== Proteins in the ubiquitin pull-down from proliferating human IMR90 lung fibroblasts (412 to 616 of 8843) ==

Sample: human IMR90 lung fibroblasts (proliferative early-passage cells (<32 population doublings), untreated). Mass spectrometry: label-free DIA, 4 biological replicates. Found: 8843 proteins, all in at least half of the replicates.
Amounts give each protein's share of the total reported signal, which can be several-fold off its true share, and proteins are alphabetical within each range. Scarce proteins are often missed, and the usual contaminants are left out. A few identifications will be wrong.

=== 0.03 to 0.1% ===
Acetyl-CoA carboxylase 1 (ACACA); Cytoplasmic aconitate hydratase (ACO1); Alpha-centractin (ACTR1A); Adenosylhomocysteinase (AHCY); Acidic leucine-rich nuclear phosphoprotein 32 family member B (ANP32B); Actin-related protein 2/3 complex subunit 5 (ARPC5); Branched-chain-amino-acid aminotransferase, cytosolic (BCAT1); Calpain small subunit 1 (CAPNS1); T-complex protein 1 subunit epsilon (CCT5); Leukocyte surface antigen CD47 (CD47); Collagen alpha-1(VI) chain (COL6A1); Coatomer subunit alpha (COPA); Coatomer subunit beta (COPB1); Coatomer subunit beta' (COPB2); Coatomer subunit gamma-1 (COPG1); Coronin-1B (CORO1B); Cathepsin B (CTSB); Cathepsin D (CTSD); Dynactin subunit 1 (DCTN1).
ATP-dependent RNA helicase DDX3X (DDX3X); Protein DEK (DEK); Epidermal growth factor receptor (EGFR); Eukaryotic translation initiation factor 3 subunit E (EIF3E); Eukaryotic translation initiation factor 3 subunit F (EIF3F); Eukaryotic translation initiation factor 4H (EIF4H); EARP and GARP complex-interacting protein 1 (EIPR1); Protein enabled homolog (ENAH); Endoplasmic reticulum-Golgi intermediate compartment protein 2 (ERGIC2); Extended synaptotagmin-1 (ESYT1); Fatty acid-binding protein 5 (FABP5); rRNA 2'-O-methyltransferase fibrillarin (FBL); Peptidyl-prolyl cis-trans isomerase FKBP1A (FKBP1A); Fibronectin (FN1); Glycine--tRNA ligase (GARS1); Golgi apparatus protein 1 (GLG1); Glutaminase kidney isoform, mitochondrial (GLS); Guanine nucleotide-binding protein G(I)/G(S)/G(T) subunit beta-1 (GNB1); GRIP1-associated protein 1 (GRIPAP1).
Gelsolin (GSN); Heterogeneous nuclear ribonucleoprotein R (HNRNPR); Heat shock 70 kDa protein 1A (HSPA1A/HSPA1B); Heat shock 70 kDa protein 1-like (HSPA1L); Heat shock 70 kDa protein 6 (HSPA6); Heat shock protein 105 kDa (HSPH1); Interferon-induced transmembrane protein 3 (IFITM3); Interleukin enhancer-binding factor 3 (ILF3); Ras GTPase-activating-like protein IQGAP1 (IQGAP1); KH domain-containing, RNA-binding, signal transduction-associated protein 1 (KHDRBS1); Importin subunit alpha-1 (KPNA2); L-lactate dehydrogenase A-like 6A (LDHAL6A); Lamin-B1 (LMNB1); Lamin-B2 (LMNB2); Lysyl oxidase homolog 2 (LOXL2); Microtubule-associated protein 1A (MAP1A); Microtubule-associated protein 1B (MAP1B); Microtubule-associated protein 1 light chain 3 beta 2 (MAP1LC3B2/MAP1LC3B); Microtubule-associated protein RP/EB family member 1 (MAPRE1).
Lactadherin (MFGE8); Myeloid-derived growth factor (MYDGF); Nucleosome assembly protein 1-like 1 (NAP1L1); Condensin complex subunit 3 (NCAPG); Nuclear transport factor 2 (NUTF2); Oxysterol-binding protein 1 (OSBP); Bifunctional phosphoribosylaminoimidazole carboxylase/phosphoribosylaminoimidazole succinocarboxamide synthetase (PAICS); PDZ and LIM domain protein 1 (PDLIM1); PDZ and LIM domain protein 7 (PDLIM7); Profilin-2 (PFN2); Serine/threonine-protein phosphatase PP1-alpha catalytic subunit (PPP1CA); Nuclear inhibitor of protein phosphatase 1 (PPP1R8); Serine/threonine-protein phosphatase 2A catalytic subunit beta isoform (PPP2CB); Glucosidase 2 subunit beta (PRKCSH); Proteasome subunit alpha type-4 (PSMA4); Proteasome subunit alpha type-7 (PSMA7); Proteasome subunit beta type-2 (PSMB2); Proteasome subunit beta type-3 (PSMB3); 26S proteasome regulatory subunit 4 (PSMC1).
26S proteasome non-ATPase regulatory subunit 2 (PSMD2); 26S proteasome non-ATPase regulatory subunit 7 (PSMD7); 26S proteasome non-ATPase regulatory subunit 9 (PSMD9); Ras-related protein Rab-11B (RAB11B); Ras-related protein Rab-2A (RAB2A); Ras-related protein Rab-3B (RAB3B); Ras-related C3 botulinum toxin substrate 1 (RAC1); Histone-binding protein RBBP7 (RBBP7); Rho-associated protein kinase 2 (ROCK2); Ribosomal protein eL42-like (RPL36AL); Small ribosomal subunit protein eS21 (RPS21); Sec1 family domain-containing protein 2 (SCFD2); Vesicle-trafficking protein SEC22b (SEC22B); ADP/ATP translocase 2 (SLC25A5); Staphylococcal nuclease domain-containing protein 1 (SND1); Sequestosome-1 (SQSTM1); Serine/arginine-rich splicing factor 1 (SRSF1); Translocon-associated protein subunit delta (SSR4); Hsc70-interacting protein (ST13).
Stathmin (STMN1); Small ubiquitin-related modifier 3 (SUMO3); Thrombospondin-1 (THBS1); Tubulin beta-2A chain (TUBB2A); Thioredoxin reductase 1, cytoplasmic (TXNRD1); Ubiquitin-like modifier-activating enzyme 6 (UBA6); Ubiquitin-conjugating enzyme E2 L3 (UBE2L3); Ubiquitin-conjugating enzyme E2 variant 1 (UBE2V1); Protein unc-45 homolog A (UNC45A); Vacuolar protein sorting-associated protein 33A (VPS33A); 14-3-3 protein eta (YWHAH).

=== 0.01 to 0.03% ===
ATP-binding cassette sub-family D member 3 (ABCD3); Aly/REF export factor (ALYREF); Annexin A11 (ANXA11); AP-2 complex subunit mu (AP2M1); Coatomer subunit delta (ARCN1); Activating signal cointegrator 1 complex subunit 3 (ASCC3); ATPase inhibitor, mitochondrial (ATP5IF1); ATP synthase peripheral stalk subunit d, mitochondrial (ATP5PD); ATP synthase peripheral stalk subunit OSCP, mitochondrial (ATP5PO); Complement component 1 Q subcomponent-binding protein, mitochondrial (C1QBP); Calcyclin-binding protein (CACYBP); Calmodulin-1 (CALM1/CALM2/CALM3); Chromobox protein homolog 3 (CBX3); CD151 antigen (CD151); Mitochondrial tRNA methylthiotransferase CDK5RAP1 (CDK5RAP1); Cytochrome c oxidase subunit 4 isoform 1, mitochondrial (COX4I1); Casein kinase I isoform alpha (CSNK1A1); Protein CutA (CUTA).
Drebrin (DBN1); Nucleolar RNA helicase 2 (DDX21); Dihydrolipoyl dehydrogenase, mitochondrial (DLD); DnaJ homolog subfamily C member 3 (DNAJC3); Deoxyuridine 5'-triphosphate nucleotidohydrolase, mitochondrial (DUT); Enoyl-CoA delta isomerase 1, mitochondrial (ECI1); EH domain-containing protein 1 (EHD1); Eukaryotic translation initiation factor 3 subunit A (EIF3A); Eukaryotic translation initiation factor 4 gamma 1 (EIF4G1); ELAV-like protein 1 (ELAVL1); Endoplasmic reticulum resident protein 29 (ERP29); Farnesyl pyrophosphate synthase (FDPS); Peptidyl-prolyl cis-trans isomerase FKBP7 (FKBP7); RNA-binding protein FUS (FUS); Gamma-aminobutyric acid receptor-associated protein-like 2 (GABARAPL2); Gamma-glutamyl hydrolase (GGH); Lactoylglutathione lyase (GLO1); Aspartate aminotransferase, mitochondrial (GOT2).
Eukaryotic peptide chain release factor GTP-binding subunit ERF3A (GSPT1); Adenosine 5'-monophosphoramidase HINT2 (HINT2); Heterogeneous nuclear ribonucleoprotein A0 (HNRNPA0); Heterogeneous nuclear ribonucleoprotein H3 (HNRNPH3); Heterogeneous nuclear ribonucleoprotein U-like protein 1 (HNRNPUL1); Isoleucine--tRNA ligase, cytoplasmic (IARS1); Isocitrate dehydrogenase [NADP], mitochondrial (IDH2); Importin-5 (IPO5); Importin-7 (IPO7); Importin-9 (IPO9); Integrin alpha-2 (ITGA2); S-adenosylmethionine synthase isoform type-2 (MAT2A); DNA replication licensing factor MCM3 (MCM3); Midasin (MDN1); Microsomal glutathione S-transferase 1 (MGST1); Glutathione S-transferase 3, mitochondrial (MGST3); Myeloid-associated differentiation marker (MYADM); Nicotinamide phosphoribosyltransferase (NAMPT).
Nucleobindin-1 (NUCB1); Proliferation-associated protein 2G4 (PA2G4); Platelet-activating factor acetylhydrolase IB subunit alpha2 (PAFAH1B2); Xaa-Pro dipeptidase (PEPD); Peroxiredoxin-5, mitochondrial (PRDX5); Protein PRRC2A (PRRC2A); Proteasome subunit alpha type-3 (PSMA3); Proteasome subunit beta type-6 (PSMB6); 26S proteasome regulatory subunit 7 (PSMC2); 26S proteasome regulatory subunit 6A (PSMC3); 26S proteasome non-ATPase regulatory subunit 6 (PSMD6); Glycogen phosphorylase, brain form (PYGB); Ras-related protein Rab-3D (RAB3D); Ras-related protein Ral-B (RALB); Ran-specific GTPase-activating protein (RANBP1); Large ribosomal subunit protein eL39 (RPL39/RPL39P5); Dolichyl-diphosphooligosaccharide--protein glycosyltransferase subunit 2 (RPN2); Ribosome-binding protein 1 (RRBP1).
Protein transport protein Sec23A (SEC23A); Protein transport protein Sec24B (SEC24B); Protein transport protein Sec31A (SEC31A); Septin-11 (SEPTIN11); Splicing factor 3B subunit 3 (SF3B3); Serine hydroxymethyltransferase, mitochondrial (SHMT2); Solute carrier family 2, facilitated glucose transporter member 1 (SLC2A1); SWI/SNF complex subunit SMARCC2 (SMARCC2); SWI/SNF-related matrix-associated actin-dependent regulator of chromatin subfamily D member 1 (SMARCD1); Small nuclear ribonucleoprotein Sm D1 (SNRPD1); Small nuclear ribonucleoprotein Sm D2 (SNRPD2); Translocon-associated protein subunit alpha (SSR1); Activated RNA polymerase II transcriptional coactivator p15 (SUB1); Synaptophysin-like protein 1 (SYPL1); TATA-binding protein-associated factor 2N (TAF15); Transferrin receptor protein 1 (TFRC); Protein-glutamine gamma-glutamyltransferase 2 (TGM2); Transmembrane emp24 domain-containing protein 9 (TMED9).
Transformer-2 protein homolog beta (TRA2B); Tetraspanin-3 (TSPAN3); Ubiquitin-conjugating enzyme E2 D1 (UBE2D1); UDP-glucose 6-dehydrogenase (UGDH); U3 small nucleolar RNA-associated protein 14 homolog A (UTP14A); Utrophin (UTRN); Vesicle-associated membrane protein-associated protein A (VAPA); Vacuolar protein sorting-associated protein 35 (VPS35); Vacuolar protein sorting-associated protein 4B (VPS4B).